# Proteins of the adult mouse hippocampus [1-384 of 6533]

Hippocampus was taken from adult mice with floxed Atxn2l alleles, with or without a tamoxifen-inducible Cre under the CamK2a promoter, which acts in forebrain excitatory neurons. Tamoxifen was given at 2–3 months and tissue was collected at about 9 months. Both genotypes are pooled to describe the tissue.

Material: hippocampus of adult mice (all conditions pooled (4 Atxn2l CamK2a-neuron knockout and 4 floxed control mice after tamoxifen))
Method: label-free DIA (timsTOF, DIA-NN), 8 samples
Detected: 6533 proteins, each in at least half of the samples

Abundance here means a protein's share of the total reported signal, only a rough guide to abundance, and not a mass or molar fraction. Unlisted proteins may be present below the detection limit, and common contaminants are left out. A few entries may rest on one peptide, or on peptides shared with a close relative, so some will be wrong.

1. TPI1  1.4%
2. ATP5F1A  1.2%
3. ATP1A3  0.97%
4. STXBP1  0.86%
5. YWHAZ  0.81%
6. ALDOA  0.75%
7. TUBB4B  0.75%
8. YWHAE  0.71%
9. CFL1  0.56%
10. ATP6V1E1  0.56%
11. ATP5F1B  0.55%
12. HSPA8  0.51%
13. ENO1  0.44%
14. NSF  0.43%
15. VDAC1  0.43%
16. SYP  0.41%
17. SYT1  0.41%
18. VDAC2  0.4%
19. DNM1  0.4%
20. SLC1A2  0.4%
21. ATP1B1  0.39%
22. STX1B  0.39%
23. ATP6V1A  0.38%
24. ATP1A2  0.35%
25. RAB3A  0.35%
26. NCAM1  0.34%
27. MBP  0.34%
28. YWHAG  0.31%
29. COX6C  0.31%
30. TUBB2A  0.3%
31. PACSIN1  0.3%
32. YWHAQ  0.3%
33. CLTC  0.3%
34. YWHAH  0.3%
35. AP2B1  0.29%
36. HSPD1  0.29%
37. ENO2  0.29%
38. SPTAN1  0.29%
39. GPI  0.28%
40. NDUFA4  0.28%
41. SYN1  0.28%
42. GNAO1  0.28%
43. SH3GL2  0.27%
44. VSNL1  0.26%
45. PLP1  0.26%
46. CNP  0.26%
47. SLC17A7  0.26%
48. ATP6V1B2  0.26%
49. HK1  0.25%
50. PGK1  0.25%
51. ATP1B2  0.24%
52. STX1A  0.24%
53. CLTB  0.24%
54. SNAP25  0.23%
55. PRDX1  0.23%
56. CAMK2A  0.23%
57. TUBB3  0.22%
58. MDH1  0.22%
59. ACO2  0.22%
60. SPTBN1  0.22%
61. ATP6V0A1  0.22%
62. NAPB  0.21%
63. DPYSL2  0.21%
64. ATP5F1C  0.21%
65. ATP6V0D1  0.21%
66. GOT1  0.21%
67. DSTN  0.21%
68. MDH2  0.21%
69. IMPA1  0.21%
70. PFN2  0.2%
71. UQCRB  0.2%
72. GSTM5  0.2%
73. SRR  0.2%
74. ATP6V1H  0.2%
75. GLUL  0.2%
76. MAPT  0.2%
77. PKM  0.2%
78. IDH3A  0.2%
79. CRYM  0.2%
80. TUBB4A  0.19%
81. GAPDH  0.19%
82. ENO3  0.19%
83. TUBB2B  0.18%
84. PPP3CA  0.18%
85. SNAP91  0.18%
86. ACTR2  0.18%
87. MIF  0.18%
88. NDUFS5  0.18%
89. GNG2  0.18%
90. NEFM  0.17%
91. NEFL  0.17%
92. EEF2  0.17%
93. SUCLG1  0.17%
94. ATP2B3  0.17%
95. HSP90AA1  0.17%
96. UQCRC1  0.17%
97. SCAMP5  0.17%
98. CPNE6  0.17%
99. PEBP1  0.17%
100. CKB  0.17%
101. PAFAH1B1  0.17%
102. CAMKV  0.17%
103. NDUFB10  0.17%
104. CYCS  0.17%
105. SYN2  0.16%
106. ALDOC  0.16%
107. CAPZB  0.16%
108. RHOB  0.16%
109. GOT2  0.15%
110. DLD  0.15%
111. AP2M1  0.15%
112. ADD1  0.15%
113. VDAC3  0.15%
114. NDRG2  0.15%
115. TNR  0.15%
116. SEPTIN7  0.15%
117. UQCRC2  0.15%
118. MAP2  0.15%
119. ATP2B1  0.15%
120. CALR  0.15%
121. COX5B  0.15%
122. HNRNPA2B1  0.15%
123. PPIA  0.15%
124. NDUFV1  0.15%
125. MAP1B  0.15%
126. GLS  0.15%
127. ATP1A1  0.14%
128. ATP5PB  0.14%
129. MAPK1  0.14%
130. CNTN1  0.14%
131. STIP1  0.14%
132. CAMK2B  0.14%
133. TUBB  0.14%
134. NME1  0.14%
135. ALB  0.14%
136. RAN  0.14%
137. ARPC2  0.14%
138. RPS3A  0.13%
139. CPLX2  0.13%
140. RPS14  0.13%
141. INA  0.13%
142. AP2S1  0.13%
143. GNB1  0.13%
144. UCHL1  0.13%
145. GNB2  0.13%
146. RTN3  0.13%
147. PDHA1  0.13%
148. SUCLG2  0.13%
149. QDPR  0.13%
150. IDH3B  0.13%
151. LDHB  0.13%
152. UBA1  0.12%
153. PRKCG  0.12%
154. IDH3G  0.12%
155. CRMP1  0.12%
156. ARPC5  0.12%
157. GFAP  0.12%
158. PGAM1  0.12%
159. ATP2B2  0.12%
160. ACTN1  0.11%
161. H4C16  0.11%
162. SEPTIN3  0.11%
163. CSRP1  0.11%
164. NDRG3  0.11%
165. COX6B1  0.11%
166. PLCB1  0.11%
167. NDUFS1  0.11%
168. HNRNPD  0.11%
169. SDHA  0.11%
170. DLST  0.11%
171. SLC25A22  0.11%
172. SLC25A12  0.11%
173. CA2  0.11%
174. AHCYL1  0.11%
175. DNM1L  0.11%
176. CLTA  0.11%
177. PPP2R1A  0.11%
178. PTGES3  0.11%
179. SUCLA2  0.11%
180. GLUD1  0.1%
181. RHOA  0.1%
182. MT1F  0.1%
183. LY6H  0.1%
184. CORO1C  0.1%
185. MAP2K1  0.1%
186. CAP1  0.1%
187. HSPA5  0.1%
188. CANX  0.1%
189. RPL34  0.1%
190. RAC1  0.1%
191. ACOT7  0.1%
192. HNRNPU  0.1%
193. DMXL2  0.1%
194. PRDX5  0.1%
195. SEPTIN11  0.1%
196. HSPA9  0.1%
197. TAGLN3  0.099%
198. YWHAB  0.099%
199. SPTBN2  0.099%
200. GSTP1  0.098%
201. SLC8A2  0.097%
202. PDHB  0.097%
203. SLC25A3  0.097%
204. MAPRE3  0.097%
205. RPS12  0.097%
206. SYNGAP1  0.097%
207. NDUFS2  0.097%
208. NONO  0.096%
209. PHYHIP  0.096%
210. RAB2A  0.095%
211. ATP2A2  0.095%
212. NAPA  0.094%
213. VCP  0.093%
214. SLC12A5  0.093%
215. GDI1  0.093%
216. NTM  0.092%
217. RPL7A  0.092%
218. RPS6  0.092%
219. PFN1  0.091%
220. FTH1  0.091%
221. GPM6B  0.091%
222. GPD1L  0.09%
223. SOD2  0.09%
224. ADD2  0.09%
225. ATP5ME  0.09%
226. CCT3  0.09%
227. RAB7A  0.09%
228. PPM1E  0.089%
229. NAPG  0.089%
230. EPB41L3  0.089%
231. TUFM  0.088%
232. OTUB1  0.088%
233. DYNLRB1  0.088%
234. DLAT  0.088%
235. HSP90AB1  0.087%
236. RPL10  0.087%
237. MAP1A  0.086%
238. TSC22D1  0.086%
239. HNRNPAB  0.086%
240. RAB3C  0.085%
241. GNAI1  0.085%
242. EWSR1  0.085%
243. IMMT  0.085%
244. SARS1  0.084%
245. PPP3R1  0.084%
246. NCDN  0.083%
247. ATP6V1F  0.083%
248. DYNLL2  0.083%
249. CAMK2G  0.083%
250. ARPC3  0.082%
251. ATP6V1C1  0.082%
252. MYH10  0.082%
253. PFKM  0.082%
254. RAD23B  0.082%
255. PCBP1  0.081%
256. ATP6V1G2  0.081%
257. TUBA4A  0.081%
258. COTL1  0.081%
259. ANK2  0.081%
260. LSAMP  0.081%
261. NRGN  0.08%
262. PYGB  0.08%
263. HPRT1  0.08%
264. RPS23  0.079%
265. CCT2  0.079%
266. HSPA12A  0.079%
267. LDHA  0.078%
268. AHCY  0.078%
269. CYFIP2  0.078%
270. HNRNPL  0.078%
271. PRDX3  0.077%
272. RAB33B  0.077%
273. TPPP  0.077%
274. CAPZA2  0.077%
275. RPS3  0.077%
276. NCKAP1  0.077%
277. PURA  0.077%
278. GRB2  0.076%
279. RPL32  0.076%
280. PRDX6  0.076%
281. CISD1  0.076%
282. DNAJC6  0.076%
283. GPM6A  0.075%
284. RPH3A  0.075%
285. AP2A1  0.075%
286. HNRNPA3  0.075%
287. NDUFV2  0.075%
288. DLG4  0.075%
289. CORO1A  0.074%
290. NDUFA7  0.074%
291. TMOD2  0.074%
292. NLRX1  0.074%
293. GNG3  0.073%
294. NDUFS4  0.073%
295. EPB41L1  0.073%
296. CAND1  0.073%
297. SLC1A3  0.072%
298. CCT8  0.072%
299. PCSK1N  0.072%
300. NDUFAB1  0.072%
301. DYNC1H1  0.072%
302. GPD2  0.072%
303. NACA  0.072%
304. PHYHIPL  0.071%
305. CTTN  0.071%
306. KPNB1  0.071%
307. GAD2  0.07%
308. CAMK2D  0.07%
309. TPM3  0.07%
310. HNRNPDL  0.07%
311. FKBP1A  0.07%
312. RPL23A  0.07%
313. SYNJ1  0.07%
314. CACNA2D1  0.069%
315. ANXA5  0.069%
316. RPL28  0.069%
317. GNAQ  0.069%
318. TOMM22  0.069%
319. ABI1  0.069%
320. DCLK1  0.069%
321. SV2A  0.069%
322. DMTN  0.069%
323. RPS2  0.068%
324. DPYSL4  0.068%
325. PDIA3  0.068%
326. CDC42  0.068%
327. CMPK1  0.067%
328. HNRNPK  0.067%
329. ACTN4  0.067%
330. ARF5  0.066%
331. RPL35  0.066%
332. OAT  0.066%
333. SLC25A11  0.066%
334. PSD3  0.066%
335. SLC25A5  0.066%
336. PCP4  0.065%
337. SCRN1  0.065%
338. PCCA  0.065%
339. RPS8  0.065%
340. NRN1  0.064%
341. OXCT1  0.064%
342. ANXA6  0.064%
343. MAP6  0.064%
344. AKR1A1  0.064%
345. ARPC5L  0.064%
346. ELOC  0.063%
347. PHGDH  0.063%
348. PRKAR2A  0.063%
349. VAPA  0.063%
350. CALB2  0.062%
351. WDR1  0.062%
352. RPL19  0.062%
353. PSMA3  0.062%
354. HSP90B1  0.062%
355. MYL6  0.062%
356. EPN1  0.062%
357. KCTD12  0.062%
358. PSMA1  0.061%
359. DBN1  0.061%
360. RPS24  0.061%
361. RAP1GDS1  0.061%
362. DNAJC5  0.061%
363. SDHB  0.061%
364. MAG  0.061%
365. RPS4X  0.061%
366. HRAS  0.061%
367. CDK5  0.061%
368. SLC44A1  0.061%
369. RPLP2  0.061%
370. RPS13  0.06%
371. MAPK3  0.06%
372. EEF1A2  0.06%
373. GRIA2  0.06%
374. HSPA4  0.06%
375. RAB14  0.059%
376. NDUFA8  0.059%
377. SEPTIN4  0.059%
378. SFXN5  0.059%
379. HAPLN1  0.059%
380. MTPN  0.059%
381. ALDH5A1  0.059%
382. PRKCE  0.058%
383. TPM1  0.058%
384. RAB10  0.058%

Synaptic vesicle proteins (STXBP1, SYP, SYT1, SYN1, RAB3A) and the vesicular glutamate transporter SLC17A7 are prominent, in line with the hippocampus's dense excitatory synapses. Glycolytic enzymes, 14-3-3 proteins and mitochondrial ATP synthase subunits dominate the very top.